## Canis lupus SDHA (Succinate dehydrogenase [ubiquinone] flavoprotein subunit, mitochondrial)

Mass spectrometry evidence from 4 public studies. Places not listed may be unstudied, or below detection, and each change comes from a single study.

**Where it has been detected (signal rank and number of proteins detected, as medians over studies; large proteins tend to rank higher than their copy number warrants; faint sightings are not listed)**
- mammary tumor — no. 160 of 2000 (1 study)
- MDCK cells (Canis lupus familiaris with Influenza A virus) — no. 470 of 1300 (1 study)
- SI-6 cells (Canis lupus familiaris with Influenza A virus) — no. 530 of 1300 (1 study)
- endothelial colony-forming cells — no. 1500 of 7200 (1 study)

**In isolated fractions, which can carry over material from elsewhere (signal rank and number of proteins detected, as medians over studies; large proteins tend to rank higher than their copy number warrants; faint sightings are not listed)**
- duodenum, mucus — no. 380 of 3300 (1 study)
- jejunum, mucus — no. 420 of 3500 (1 study)
- cecum, mucus — no. 380 of 2700 (1 study)
- distal colon, mucus — no. 480 of 3600 (1 study)
- proximal colon, mucus — no. 520 of 3200 (1 study)
- ileum, mucus — no. 550 of 3100 (1 study)